Title: Mouse hippocampus: 5XFAD transgenic versus wild-type at 5 months of age

5XFAD mice carry human APP and PSEN1 transgenes with five familial Alzheimer's disease mutations and accumulate amyloid-beta rapidly, with plaques appearing in the hippocampus from about 3–4 months of age. Hippocampi of 5-month-old 5XFAD and age-matched wild-type mice were compared by label-free proteomics, at a stage when only a few small plaques are present.

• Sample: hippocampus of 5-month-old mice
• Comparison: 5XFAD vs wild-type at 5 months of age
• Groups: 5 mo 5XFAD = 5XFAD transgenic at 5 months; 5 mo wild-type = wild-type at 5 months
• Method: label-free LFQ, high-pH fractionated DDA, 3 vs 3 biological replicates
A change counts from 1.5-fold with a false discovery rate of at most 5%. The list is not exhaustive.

Of 5633 proteins compared, 5 were higher and none lower in “5 mo 5XFAD” than in “5 mo wild-type”.

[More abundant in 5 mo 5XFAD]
Gene name,Protein,Fold,Consistent replicates,q
Capg,Macrophage-capping protein,14×,3/3,0.02
Clu,Clusterin,4.4×,3/3,0.0007
Apoe,Apolipoprotein E,3.4×,3/3,0.004
Htra1,Serine protease HTRA1,3.4×,3/3,0.02
Itm2b,Integral membrane protein 2B,2.4×,3/3,0.02

Five proteins rise significantly, and they are those typically associated with amyloid plaques and reactive glia: clusterin and apolipoprotein E bind amyloid-beta, and macrophage-capping protein is expressed by activated microglia. The serine protease HTRA1 and ITM2B (BRI2), which binds APP and regulates its processing, also increase.